N-acetyltransferase 16 (nat16) in Danio rerio [E7FET0]

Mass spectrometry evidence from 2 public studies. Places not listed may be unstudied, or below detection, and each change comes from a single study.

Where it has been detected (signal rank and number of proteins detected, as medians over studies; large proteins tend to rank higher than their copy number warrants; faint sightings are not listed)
• embryo: #5200 of 7700 (1 study)

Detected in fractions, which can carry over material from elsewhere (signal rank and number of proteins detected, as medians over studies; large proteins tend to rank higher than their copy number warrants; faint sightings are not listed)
• lens, cortex: #400 of 1600 (1 study)

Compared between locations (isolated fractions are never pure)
• lens nucleus vs lens cortex, in lens of adult wild-type AB zebrafish: 3.7× lower (n=3)